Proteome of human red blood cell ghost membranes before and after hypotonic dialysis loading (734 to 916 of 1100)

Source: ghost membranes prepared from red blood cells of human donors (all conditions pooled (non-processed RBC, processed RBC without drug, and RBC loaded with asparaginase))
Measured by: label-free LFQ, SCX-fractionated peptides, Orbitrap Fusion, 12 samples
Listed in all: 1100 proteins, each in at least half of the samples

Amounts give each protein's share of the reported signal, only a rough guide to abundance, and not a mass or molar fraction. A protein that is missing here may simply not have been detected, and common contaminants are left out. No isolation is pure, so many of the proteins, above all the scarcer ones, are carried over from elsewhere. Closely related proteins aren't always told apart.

| rank | symbol | accession | protein name | abundance (ppm) | found in | annotated in |
| --- | --- | --- | --- | --- | --- | --- |
| 734 | ATP7B | P35670 | Copper-transporting ATPase 2 | 9.9 | 12/12 | Golgi and late endosome |
| 735 | PSMG2 | Q969U7 | Proteasome assembly chaperone 2 | 9.9 | 11/12 | nucleus |
| 736 | FN3KRP | Q9HA64 | Ketosamine-3-kinase | 9.8 | 8/12 |  |
| 737 | SMC2 | O95347 | Structural maintenance of chromosomes protein 2 | 9.8 | 12/12 | nucleus and cytoplasm |
| 738 | DARS1 | P14868 | Aspartate--tRNA ligase, cytoplasmic | 9.8 | 11/12 | cytoplasm and cytosol |
| 739 | MAN2C1 | Q9NTJ4 | Alpha-mannosidase 2C1 | 9.8 | 10/12 | cytoplasm |
| 740 | OTUB1 | Q96FW1 | Ubiquitin thioesterase OTUB1 | 9.7 | 11/12 | cytoplasm |
| 741 | LIME1 | Q9H400 | Lck-interacting transmembrane adapter 1 | 9.7 | 12/12 | cell membrane |
| 742 | PACSIN2 | Q9UNF0 | Protein kinase C and casein kinase substrate in neurons protein 2 | 9.7 | 11/12 | cytoplasm and cytoskeleton |
| 743 | STAT5B/STAT5A | P51692 | Signal transducer and activator of transcription 5B | 9.7 | 6/12 | cytoplasm and nucleus |
| 744 | CHMP4A | Q9BY43 | Charged multivesicular body protein 4a | 9.7 | 10/12 | cytoplasmic vesicle membrane and late endosome membrane |
| 745 | PTPRA | P18433 | Receptor-type tyrosine-protein phosphatase alpha | 9.6 | 12/12 | cell membrane and cell junction |
| 746 | CSNK2A1/CSNK2A3 | P68400 | Casein kinase II subunit alpha | 9.6 | 10/12 | nucleus |
| 747 | GOLPH3 | Q9H4A6 | Golgi phosphoprotein 3 | 9.5 | 12/12 | Golgi and mitochondrion |
| 748 | FDPS | P14324 | Farnesyl pyrophosphate synthase | 9.5 | 9/12 | cytoplasm |
| 749 | DHRS7B | Q6IAN0 | Dehydrogenase/reductase SDR family member 7B | 9.4 | 12/12 | endoplasmic reticulum |
| 750 | SNX5 | Q9Y5X3 | Sorting nexin-5 | 9.4 | 11/12 | endosome and early endosome |
| 751 | ERBIN | Q96RT1 | Erbin | 9.3 | 12/12 | cell junction and hemidesmosome |
| 752 | DDOST | P39656 | Dolichyl-diphosphooligosaccharide--protein glycosyltransferase 48 kDa subunit | 9.3 | 12/12 | endoplasmic reticulum |
| 753 | APOA1 | P02647 | Apolipoprotein A-I | 9.3 | 12/12 | secreted |
| 754 | MESD | Q14696 | LRP chaperone MESD | 9.3 | 12/12 | endoplasmic reticulum |
| 755 | SSB | P05455 | Lupus La protein | 9.2 | 12/12 | nucleus |
| 756 | SRI | P30626 | Sorcin | 9.1 | 6/12 | cytoplasm and sarcoplasmic reticulum membrane |
| 757 | ZZEF1 | O43149 | Zinc finger ZZ-type and EF-hand domain-containing protein 1 | 9.1 | 11/12 |  |
| 758 | TMED4 | Q7Z7H5 | Transmembrane emp24 domain-containing protein 4 | 9 | 8/12 | endoplasmic reticulum |
| 759 | YBX1 | P67809 | Y-box-binding protein 1 | 8.8 | 8/12 | cytoplasm and nucleus |
| 760 | ATP1B2 | P14415 | Sodium/potassium-transporting ATPase subunit beta-2 | 8.8 | 7/12 | cell membrane |
| 761 | EIF2D | P41214 | Eukaryotic translation initiation factor 2D | 8.8 | 12/12 | cytoplasm |
| 762 | DNAJB11 | Q9UBS4 | DnaJ homolog subfamily B member 11 | 8.7 | 12/12 | endoplasmic reticulum |
| 763 | PDZK1IP1 | Q13113 | PDZK1-interacting protein 1 | 8.7 | 10/12 | apical cell membrane |
| 764 | STX6 | O43752 | Syntaxin-6 | 8.6 | 12/12 | Golgi and recycling endosome membrane |
| 765 | CD38 | P28907 | ADP-ribosyl cyclase/cyclic ADP-ribose hydrolase 1 | 8.6 | 11/12 | cell surface and membrane |
| 766 | MAT2A | P31153 | S-adenosylmethionine synthase isoform type-2 | 8.6 | 12/12 |  |
| 767 | TNPO1 | Q92973 | Transportin-1 | 8.6 | 10/12 | cytoplasm and nucleus |
| 768 | HARS1 | P12081 | Histidine--tRNA ligase, cytoplasmic | 8.5 | 12/12 | cytoplasm |
| 769 | PGP | A6NDG6 | Glycerol-3-phosphate phosphatase | 8.5 | 10/12 |  |
| 770 | RPLP0/RPLP0P6 | P05388 | Large ribosomal subunit protein uL10 | 8.4 | 12/12 | nucleus and cytoplasm |
| 771 | MTOR | P42345 | Serine/threonine-protein kinase mTOR | 8.4 | 10/12 | lysosome and endoplasmic reticulum |
| 772 | NMNAT3 | Q96T66 | Nicotinamide/nicotinic acid mononucleotide adenylyltransferase 3 | 8.4 | 12/12 | mitochondrion |
| 773 | NUDT5 | Q9UKK9 | ADP-sugar pyrophosphatase | 8.4 | 11/12 | nucleus |
| 774 | UCHL3 | P15374 | Ubiquitin carboxyl-terminal hydrolase isozyme L3 | 8.4 | 9/12 | cytoplasm |
| 775 | ABRAXAS2 | Q15018 | BRISC complex subunit Abraxas 2 | 8.3 | 11/12 | cytoplasm and nucleus |
| 776 | PARK7 | Q99497 | Parkinson disease protein 7 | 8.3 | 8/12 | cell membrane and cytoplasm |
| 777 | LNPK | Q9C0E8 | Endoplasmic reticulum junction formation protein lunapark | 8.2 | 11/12 | endoplasmic reticulum |
| 778 | CCDC124 | Q96CT7 | Coiled-coil domain-containing protein 124 | 8.2 | 12/12 | cytoplasm and cytoskeleton |
| 779 | ELOC | Q15369 | Elongin-C | 8.1 | 12/12 | nucleus |
| 780 | ARHGDIA | P52565 | Rho GDP-dissociation inhibitor 1 | 8.1 | 8/12 | cytoplasm |
| 781 | CSNK1G3 | Q9Y6M4 | Casein kinase I isoform gamma-3 | 8 | 11/12 | cytoplasm |
| 782 | CORO7 | P57737 | Coronin-7 | 8 | 7/12 | Golgi and cytoplasmic vesicle |
| 783 | ARPC4 | P59998 | Actin-related protein 2/3 complex subunit 4 | 8 | 10/12 | cytoplasm and cytoskeleton |
| 784 | HNRNPH1 | P31943 | Heterogeneous nuclear ribonucleoprotein H | 8 | 12/12 | nucleus and nucleoplasm |
| 785 | OSBPL8 | Q9BZF1 | Oxysterol-binding protein-related protein 8 | 7.9 | 12/12 | endoplasmic reticulum and nucleus |
| 786 | COASY | Q13057 | Bifunctional coenzyme A synthase | 7.9 | 11/12 | cytoplasm and mitochondrion |
| 787 | RPS17 | P08708 | Small ribosomal subunit protein eS17 | 7.8 | 10/12 | cytoplasm and nucleus |
| 788 | EFNB1 | P98172 | Ephrin-B1 | 7.8 | 12/12 | cell membrane and membrane raft |
| 789 | CLNS1A | P54105 | Methylosome subunit pICln | 7.8 | 9/12 | cytoplasm and cytosol |
| 790 | APRT | P07741 | Adenine phosphoribosyltransferase | 7.8 | 9/12 | cytoplasm |
| 791 | ETF1 | P62495 | Eukaryotic peptide chain release factor subunit 1 | 7.8 | 12/12 | cytoplasm |
| 792 | CARS1 | P49589 | Cysteine--tRNA ligase, cytoplasmic | 7.7 | 11/12 | cytoplasm |
| 793 | GNB4 | Q9HAV0 | Guanine nucleotide-binding protein subunit beta-4 | 7.7 | 12/12 |  |
| 794 | DCTN6 | O00399 | Dynactin subunit 6 | 7.6 | 11/12 | cytoplasm and cytoskeleton |
| 795 | PDZD8 | Q8NEN9 | PDZ domain-containing protein 8 | 7.6 | 12/12 | endoplasmic reticulum |
| 796 | ERAP1 | Q9NZ08 | Endoplasmic reticulum aminopeptidase 1 | 7.5 | 11/12 | endoplasmic reticulum |
| 797 | RANBP10 | Q6VN20 | Ran-binding protein 10 | 7.5 | 12/12 | cytoplasm and cytosol |
| 798 | FIS1 | Q9Y3D6 | Mitochondrial fission 1 protein | 7.5 | 12/12 | mitochondrion and peroxisome |
| 799 | HSPD1 | P10809 | 60 kDa heat shock protein, mitochondrial | 7.5 | 10/12 | mitochondrion |
| 800 | ISG20 | Q96AZ6 | Interferon-stimulated gene 20 kDa protein | 7.5 | 12/12 | nucleus and nucleolus |
| 801 | ITSN1 | Q15811 | Intersectin-1 | 7.4 | 10/12 | endomembrane system and synapse |
| 802 | HECTD3 | Q5T447 | E3 ubiquitin-protein ligase HECTD3 | 7.4 | 10/12 | cytoplasm and perinuclear region |
| 803 | HNRNPD | Q14103 | Heterogeneous nuclear ribonucleoprotein D0 | 7.4 | 10/12 | nucleus and cytoplasm |
| 804 | RPN2 | P04844 | Dolichyl-diphosphooligosaccharide--protein glycosyltransferase subunit 2 | 7.4 | 12/12 | endoplasmic reticulum |
| 805 | ARRB2 | P32121 | Beta-arrestin-2 | 7.3 | 12/12 | cytoplasm and nucleus |
| 806 | NAPG | Q99747 | Gamma-soluble NSF attachment protein | 7.3 | 9/12 | membrane and Golgi |
| 807 | GGCT | O75223 | Gamma-glutamylcyclotransferase | 7.3 | 10/12 |  |
| 808 | TKFC | Q3LXA3 | Triokinase/FMN cyclase | 7.2 | 8/12 |  |
| 809 | TMED1 | Q13445 | Transmembrane emp24 domain-containing protein 1 | 7.2 | 8/12 | cell membrane and endoplasmic reticulum |
| 810 | THG1L | Q9NWX6 | Probable tRNA(His) guanylyltransferase | 7.2 | 7/12 | cytoplasm and mitochondrion |
| 811 | ROCK1 | Q13464 | Rho-associated protein kinase 1 | 7 | 9/12 | cytoplasm and cytoskeleton |
| 812 | CYRIB | Q9NUQ9 | CYFIP-related Rac1 interactor B | 7 | 8/12 | membrane and mitochondrion |
| 813 | EIF2B5 | Q13144 | Translation initiation factor eIF2B subunit epsilon | 7 | 11/12 | cytoplasm and cytosol |
| 814 | ACSL5 | Q9ULC5 | Long-chain-fatty-acid--CoA ligase 5 | 6.9 | 11/12 | mitochondrion and endoplasmic reticulum |
| 815 | SSR1 | P43307 | Translocon-associated protein subunit alpha | 6.9 | 10/12 | endoplasmic reticulum |
| 816 | SCYL1 | Q96KG9 | N-terminal kinase-like protein | 6.8 | 11/12 | cytoplasm and cytoskeleton |
| 817 | RAPGEF2 | Q9Y4G8 | Rap guanine nucleotide exchange factor 2 | 6.7 | 12/12 | cytoplasm and perinuclear region |
| 818 | STK11 | Q15831 | Serine/threonine-protein kinase STK11 | 6.7 | 12/12 | nucleus and cytoplasm |
| 819 | MARVELD2 | Q8N4S9 | MARVEL domain-containing protein 2 | 6.7 | 10/12 | cell membrane and cell junction |
| 820 | ARMC8 | Q8IUR7 | Armadillo repeat-containing protein 8 | 6.7 | 12/12 | nucleus and cytoplasm |
| 821 | EIF4A3 | P38919 | Eukaryotic initiation factor 4A-III | 6.6 | 8/12 | nucleus and cytoplasm |
| 822 | SEC14L4 | Q9UDX3 | SEC14-like protein 4 | 6.6 | 8/12 |  |
| 823 | RHOG | P84095 | Rho-related GTP-binding protein RhoG | 6.5 | 9/12 | cell membrane |
| 824 | DNAJC9 | Q8WXX5 | DnaJ homolog subfamily C member 9 | 6.5 | 8/12 | nucleus and cytoplasm |
| 825 | STK10 | O94804 | Serine/threonine-protein kinase 10 | 6.5 | 12/12 | cell membrane |
| 826 | TLN1 | Q9Y490 | Talin-1 | 6.5 | 6/12 | cell projection and ruffle membrane |
| 827 | DHX15 | O43143 | ATP-dependent RNA helicase DHX15 | 6.5 | 10/12 | nucleus and nucleolus |
| 828 | RDH11 | Q8TC12 | Retinol dehydrogenase 11 | 6.5 | 11/12 | endoplasmic reticulum |
| 829 | PTPA | Q15257 | Serine/threonine-protein phosphatase 2A activator | 6.4 | 7/12 | cytoplasm and nucleus |
| 830 | PPA1 | Q15181 | Inorganic pyrophosphatase | 6.4 | 6/12 | cytoplasm |
| 831 | ATP6V1F | Q16864 | V-type proton ATPase subunit F | 6.4 | 9/12 | cytoplasmic vesicle and secretory vesicle |
| 832 | PRRC1 | Q96M27 | Protein PRRC1 | 6.3 | 9/12 | Golgi and cytoplasm |
| 833 | FCSK | Q8N0W3 | L-fucose kinase | 6.3 | 12/12 |  |
| 834 | VPS35 | Q96QK1 | Vacuolar protein sorting-associated protein 35 | 6.3 | 10/12 | cytoplasm and membrane |
| 835 | BRCC3 | P46736 | Lys-63-specific deubiquitinase BRCC36 | 6.3 | 8/12 | nucleus and cytoplasm |
| 836 | ERGIC3 | Q9Y282 | Endoplasmic reticulum-Golgi intermediate compartment protein 3 | 6.2 | 9/12 | endoplasmic reticulum and Golgi |
| 837 | RAB23 | Q9ULC3 | Ras-related protein Rab-23 | 6.2 | 10/12 | cell membrane and cytoplasm |
| 838 | HBS1L | Q9Y450 | HBS1-like protein | 6.2 | 11/12 | cytoplasm |
| 839 | GDI1 | P31150 | Rab GDP dissociation inhibitor alpha | 6.2 | 9/12 | cytoplasm and Golgi |
| 840 | DHRS11 | Q6UWP2 | Dehydrogenase/reductase SDR family member 11 | 6.1 | 7/12 | secreted |
| 841 | MCTS1 | Q9ULC4 | Malignant T-cell-amplified sequence 1 | 6.1 | 10/12 | cytoplasm |
| 842 | ASL | P04424 | Argininosuccinate lyase | 6.1 | 11/12 |  |
| 843 | DNPH1 | O43598 | 5-hydroxymethyl-dUMP N-hydrolase | 6.1 | 7/12 | cytoplasm and nucleus |
| 844 | MAT2B | Q9NZL9 | Methionine adenosyltransferase 2 subunit beta | 6 | 10/12 |  |
| 845 | APH1A | Q96BI3 | Gamma-secretase subunit APH-1A | 6 | 8/12 | endoplasmic reticulum and Golgi |
| 846 | CXADR | P78310 | Coxsackievirus and adenovirus receptor | 5.9 | 11/12 | cell membrane and basolateral cell membrane |
| 847 | DDX17 | Q92841 | Probable ATP-dependent RNA helicase DDX17 | 5.9 | 11/12 | nucleus and nucleolus |
| 848 | HBQ1 | P09105 | Hemoglobin subunit theta-1 | 5.9 | 9/12 |  |
| 849 | WIPI2 | Q9Y4P8 | WD repeat domain phosphoinositide-interacting protein 2 | 5.9 | 7/12 | preautophagosomal structure membrane |
| 850 | PPM1A | P35813 | Protein phosphatase 1A | 5.8 | 6/12 | nucleus and cytoplasm |
| 851 | HLA-A | P04439 | HLA class I histocompatibility antigen, A alpha chain | 5.8 | 8/12 | cell membrane and endoplasmic reticulum |
| 852 | NADSYN1 | Q6IA69 | Glutamine-dependent NAD(+) synthetase | 5.8 | 9/12 |  |
| 853 | GNA11 | P29992 | Guanine nucleotide-binding protein subunit alpha-11 | 5.7 | 12/12 | cell membrane and cytoplasm |
| 854 | IGHG2 | P01859 | Immunoglobulin heavy constant gamma 2 | 5.7 | 8/12 | secreted and cell membrane |
| 855 | PFKP | Q01813 | ATP-dependent 6-phosphofructokinase, platelet type | 5.6 | 8/12 | cytoplasm |
| 856 | SLC22A23 | A1A5C7 | Solute carrier family 22 member 23 | 5.6 | 11/12 | membrane |
| 857 | SURF4 | O15260 | Surfeit locus protein 4 | 5.6 | 12/12 | endoplasmic reticulum and Golgi |
| 858 | NACA | E9PAV3 | Nascent polypeptide-associated complex subunit alpha, muscle-specific form | 5.6 | 8/12 | cytoplasm and nucleus |
| 859 | GRHPR | Q9UBQ7 | Glyoxylate reductase/hydroxypyruvate reductase | 5.6 | 7/12 |  |
| 860 | UBL4A | P11441 | Ubiquitin-like protein 4A | 5.6 | 10/12 | cytoplasm and cytosol |
| 861 | MICALL2 | Q8IY33 | MICAL-like protein 2 | 5.5 | 11/12 | cell membrane and cell junction |
| 862 | NME2 | P22392 | Nucleoside diphosphate kinase B | 5.5 | 9/12 | cytoplasm and cell projection |
| 863 | CHIC2 | Q9UKJ5 | Cysteine-rich hydrophobic domain-containing protein 2 | 5.5 | 9/12 | cell membrane and cytoplasmic vesicle |
| 864 | ECHDC1 | Q9NTX5 | Ethylmalonyl-CoA decarboxylase | 5.5 | 10/12 | cytoplasm and cytosol |
| 865 | SARS1 | P49591 | Serine--tRNA ligase, cytoplasmic | 5.5 | 9/12 | cytoplasm and nucleus |
| 866 | TMED5 | Q9Y3A6 | Transmembrane emp24 domain-containing protein 5 | 5.5 | 10/12 | endoplasmic reticulum and Golgi |
| 867 | PPIP5K2 | O43314 | Inositol hexakisphosphate and diphosphoinositol-pentakisphosphate kinase 2 | 5.4 | 7/12 | cytoplasm and cytosol |
| 868 | TM9SF2 | Q99805 | Transmembrane 9 superfamily member 2 | 5.4 | 9/12 | endosome membrane and Golgi |
| 869 | IPO11 | Q9UI26 | Importin-11 | 5.4 | 6/12 | cytoplasm and nucleus |
| 870 | SLC2A4 | P14672 | Solute carrier family 2, facilitated glucose transporter member 4 | 5.4 | 11/12 | cell membrane and endomembrane system |
| 871 | C2CD5 | Q86YS7 | C2 domain-containing protein 5 | 5.4 | 12/12 | cytoplasmic vesicle membrane and cytoplasm |
| 872 | TF | P02787 | Serotransferrin | 5.3 | 11/12 | secreted |
| 873 | HSPH1 | Q92598 | Heat shock protein 105 kDa | 5.3 | 12/12 | cytoplasm |
| 874 | BAG1 | Q99933 | BAG family molecular chaperone regulator 1 | 5.2 | 9/12 | nucleus and cytoplasm |
| 875 | CNPY2 | Q9Y2B0 | Protein canopy homolog 2 | 5.2 | 10/12 | endoplasmic reticulum |
| 876 | ELMOD2 | Q8IZ81 | ELMO domain-containing protein 2 | 5.2 | 12/12 |  |
| 877 | MARCHF8 | Q5T0T0 | E3 ubiquitin-protein ligase MARCHF8 | 5.1 | 11/12 | Golgi and endoplasmic reticulum |
| 878 | IER3IP1 | Q9Y5U9 | Immediate early response 3-interacting protein 1 | 5.1 | 8/12 | endoplasmic reticulum |
| 879 | PREP | P48147 | Prolyl endopeptidase | 5.1 | 8/12 | cytoplasm |
| 880 | YOD1 | Q5VVQ6 | Ubiquitin thioesterase OTU1 | 5.1 | 8/12 | cytoplasm |
| 881 | SLC7A1 | P30825 | High affinity cationic amino acid transporter 1 | 5.1 | 11/12 | cell membrane |
| 882 | ACOT7 | O00154 | Cytosolic acyl coenzyme A thioester hydrolase | 5 | 10/12 | cytoplasm and cytosol |
| 883 | SEPTIN7 | Q16181 | Septin-7 | 5 | 7/12 | cytoplasm and chromosome |
| 884 | CSNK2B | P67870 | Casein kinase II subunit beta | 5 | 10/12 | nucleus |
| 885 | SLC66A2 | Q8N2U9 | Solute carrier family 66 member 2 | 5 | 8/12 | membrane |
| 886 | UBXN6 | Q9BZV1 | UBX domain-containing protein 6 | 5 | 10/12 | cytoplasm and cytosol |
| 887 | MARK2 | Q7KZI7 | Serine/threonine-protein kinase MARK2 | 4.9 | 12/12 | cell membrane and cytoplasm |
| 888 | GLOD4 | Q9HC38 | Glyoxalase domain-containing protein 4 | 4.9 | 8/12 | mitochondrion |
| 889 | EPN1 | Q9Y6I3 | Epsin-1 | 4.9 | 11/12 | cytoplasm and cell membrane |
| 890 | NECTIN1 | Q15223 | Nectin-1 | 4.9 | 9/12 | cell membrane and cell junction |
| 891 | ACTR2 | P61160 | Actin-related protein 2 | 4.8 | 8/12 | cytoplasm and cytoskeleton |
| 892 | CLINT1 | Q14677 | Clathrin interactor 1 | 4.8 | 10/12 | cytoplasm and perinuclear region |
| 893 | DENR | O43583 | Density-regulated protein | 4.8 | 7/12 | cytoplasm |
| 894 | RARRES2 | Q99969 | Retinoic acid receptor responder protein 2 | 4.7 | 8/12 | secreted |
| 895 | EIF4E | P06730 | Eukaryotic translation initiation factor 4E | 4.7 | 9/12 | cytoplasm and p-body |
| 896 | SELENOF | O60613 | Selenoprotein F | 4.7 | 9/12 | endoplasmic reticulum |
| 897 | RAB4B | P61018 | Ras-related protein Rab-4B | 4.6 | 11/12 | cell membrane and early endosome membrane |
| 898 | CTDSP1 | Q9GZU7 | Carboxy-terminal domain RNA polymerase II polypeptide A small phosphatase 1 | 4.6 | 6/12 | nucleus |
| 899 | PTPN11 | Q06124 | Tyrosine-protein phosphatase non-receptor type 11 | 4.6 | 7/12 | cytoplasm and nucleus |
| 900 | SEC61A1/SEC61A2 | P61619 | Protein transport protein Sec61 subunit alpha isoform 1 | 4.6 | 8/12 | endoplasmic reticulum |
| 901 | NCAPD2 | Q15021 | Condensin complex subunit 1 | 4.6 | 9/12 | nucleus and cytoplasm |
| 902 | PGM2L1 | Q6PCE3 | Glucose 1,6-bisphosphate synthase | 4.6 | 6/12 | cytoplasm and cytosol |
| 903 | CBR1 | P16152 | Carbonyl reductase [NADPH] 1 | 4.6 | 10/12 | cytoplasm |
| 904 | HSPA2 | P54652 | Heat shock-related 70 kDa protein 2 | 4.5 | 11/12 | cytoplasm and cytoskeleton |
| 905 | NFIA | Q12857 | Nuclear factor 1 A-type | 4.5 | 12/12 | nucleus |
| 906 | JPT2 | Q9H910 | Jupiter microtubule associated homolog 2 | 4.4 | 11/12 | cytoplasm and nucleus |
| 907 | SNX9 | Q9Y5X1 | Sorting nexin-9 | 4.4 | 8/12 | cytoplasmic vesicle membrane and cell membrane |
| 908 | DAD1 | P61803 | Dolichyl-diphosphooligosaccharide--protein glycosyltransferase subunit DAD1 | 4.4 | 11/12 | endoplasmic reticulum |
| 909 | ARPC3 | O15145 | Actin-related protein 2/3 complex subunit 3 | 4.3 | 9/12 | cytoplasm and cytoskeleton |
| 910 | PDCD5 | O14737 | Programmed cell death protein 5 | 4.3 | 6/12 |  |
| 911 | SCRN1 | Q12765 | Secernin-1 | 4.3 | 7/12 | cytoplasm |
| 912 | ATP11B | Q9Y2G3 | Phospholipid-transporting ATPase IF | 4.3 | 7/12 | recycling endosome membrane and early endosome |
| 913 | WDR26 | Q9H7D7 | WD repeat-containing protein 26 | 4.3 | 11/12 | cytoplasm and nucleus |
| 914 | NIT1 | Q86X76 | Deaminated glutathione amidase | 4.3 | 7/12 | mitochondrion and cytoplasm |
| 915 | SCFD2 | Q8WU76 | Sec1 family domain-containing protein 2 | 4.3 | 11/12 |  |
| 916 | ALDH3B1 | P43353 | Aldehyde dehydrogenase family 3 member B1 | 4.2 | 9/12 | cell membrane |